GstD6, Glutathione S-transferase D6, Drosophila melanogaster [Q9VG94]

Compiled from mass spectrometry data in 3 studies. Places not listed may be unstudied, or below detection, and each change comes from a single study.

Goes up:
whole third instar Drosophila melanogaster larvae; heterozygous dilp1 mutation vs mtDNA mutator alone: 2× (n=4)
Drosophila melanogaster prepupae; Lsp2 knockdown vs control: 2.3× (n=6)

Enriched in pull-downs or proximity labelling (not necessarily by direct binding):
NeutrAvidin pull-downs of biotinylated proteins from fat body of Drosophila melanogaster larvae 6 h after wing imaginal disc ablation; cytosolic V5-TurboID vs lacZ without TurboID: 64× (n=3)
NeutrAvidin pull-downs of biotinylated proteins from fat body of Drosophila melanogaster larvae 0 h after wing imaginal disc ablation; cytosolic V5-TurboID vs lacZ without TurboID: 31× (n=3)